== Saccharomyces cerevisiae VPS30 (Vacuolar protein sorting-associated protein 30) ==

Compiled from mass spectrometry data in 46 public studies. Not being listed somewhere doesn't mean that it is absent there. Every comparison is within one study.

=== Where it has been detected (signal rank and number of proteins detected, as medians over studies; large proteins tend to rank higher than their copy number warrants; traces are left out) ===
cultured cells — #950 of 3800 (38 studies, middle half 460 to 1700)
meiotic cells — #1100 of 2600 (1 study)

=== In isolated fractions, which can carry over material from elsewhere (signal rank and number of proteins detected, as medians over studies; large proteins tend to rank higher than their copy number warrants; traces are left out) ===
cultured cells, vacuoles — #180 of 1200 (3 studies, 170 to 410)
cultured cells, insoluble fraction — #380 of 3300 (1 study)
cultured cells, chromatin — #1000 of 4600 (1 study)

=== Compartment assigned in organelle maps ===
endosome — yeast cells

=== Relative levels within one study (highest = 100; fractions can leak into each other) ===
fractions of cultured cells: 6,000 g pellet 100, 78,000 g pellet 69, 12,000 g pellet 51, 3,000 g pellet 48, down to 24,000 g pellet 13

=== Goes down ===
tunicamycin (4 h) vs untreated [wild-type Saccharomyces cerevisiae cells grown in SCD medium]: 1.8-fold (n=4)
nitrogen limitation (C/N 30) vs carbon limitation [Saccharomyces cerevisiae chemostat cultures at dilution rate 0.2 per hour]: 1.4-fold (n=2)
nitrogen limitation (C/N 50) vs carbon limitation [Saccharomyces cerevisiae chemostat cultures at dilution rate 0.2 per hour]: 1.7-fold (n=2)

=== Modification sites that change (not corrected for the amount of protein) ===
T142 phosphorylation (Q02948): heat shock vs exponential growth, both untreated [Saccharomyces cerevisiae cells grown in SD medium]: quantified only in heat shock untreated (n=3)